## Protein transport protein SEC23 (VIT_05s0062g00130), Vitis vinifera

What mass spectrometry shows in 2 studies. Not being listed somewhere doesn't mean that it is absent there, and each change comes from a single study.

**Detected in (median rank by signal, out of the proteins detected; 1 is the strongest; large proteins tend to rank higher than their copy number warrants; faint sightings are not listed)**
• berry mesocarp; #800 of 1400 (1 study)
• young leaf (Vitis vinifera with Grapevine red blotch virus); #1400 of 2400 (1 study)
• leaf (Vitis vinifera with Grapevine red blotch virus); #1500 of 2400 (1 study)
• young leaf; #1500 of 2400 (1 study)
• leaf; #1500 of 2300 (1 study)
• leaf petiole (Vitis vinifera with Grapevine red blotch virus); #2100 of 4000 (1 study)

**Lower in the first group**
• post-veraison vs veraison — berry mesocarp of Niagara Rosada grapevine — 2x (n=3)